Title: Free amino acids in rat mesenchymal stem cells on BPTES coatings with and without a poly(γ-glutamate) layer

Primary rat mesenchymal stem cells were cultured for seven days on acid-etched titanium coated with polydopamine carrying BPTES, an inhibitor of glutaminase 1, the enzyme that converts glutamine to glutamate. Cells were grown either on this coating alone or on the same coating with added chitosan and poly(γ-glutamate) layers. The poly(γ-glutamate) layer was designed as a carbon source for glutamine metabolism that does not release ammonia. Intracellular free amino acids were measured by targeted LC-MS/MS.

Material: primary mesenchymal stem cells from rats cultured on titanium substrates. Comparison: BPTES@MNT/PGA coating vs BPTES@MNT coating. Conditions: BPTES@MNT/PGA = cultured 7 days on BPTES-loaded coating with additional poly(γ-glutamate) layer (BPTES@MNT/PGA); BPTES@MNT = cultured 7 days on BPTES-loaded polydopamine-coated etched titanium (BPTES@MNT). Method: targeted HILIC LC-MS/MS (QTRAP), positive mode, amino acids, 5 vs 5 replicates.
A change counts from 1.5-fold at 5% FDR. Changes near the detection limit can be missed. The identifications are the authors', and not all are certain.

Of 20 compounds compared, 1 was higher and none lower in “BPTES@MNT/PGA” than in “BPTES@MNT”.

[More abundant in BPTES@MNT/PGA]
- Glutamic acid | 1.6-fold

Glutamic acid passes the test for a change and is higher with the poly(γ-glutamate) layer. This fits the release of glutamate from the polymer partly bypassing the glutaminase step that BPTES blocks. Intracellular glutamate also tends to be higher on the etched and BPTES surfaces than on plain titanium.